# CELE_T10B5.7 Fungal lipase-type domain-containing protein in Caenorhabditis elegans

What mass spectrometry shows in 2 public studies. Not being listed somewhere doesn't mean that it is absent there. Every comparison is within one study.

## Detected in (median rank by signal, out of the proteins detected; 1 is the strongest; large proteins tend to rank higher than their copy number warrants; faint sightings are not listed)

- intestine  rank 1400 of 2100 (1 study)

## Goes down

- whole L1 larvae of Caenorhabditis elegans (wild type N2) | UV-B (60 mJ/cm2, 6 h) vs mock treatment | 3.8× (n=5)
- whole L1 larvae of Caenorhabditis elegans lin-52(n771) mutants | UV-B (60 mJ/cm2, 6 h) vs mock treatment | 2.4× (n=5)

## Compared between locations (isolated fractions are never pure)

- Caenorhabditis elegans | gonad vs intestine, single-worm tissue | quantified only in intestine, 1 worm (n=6)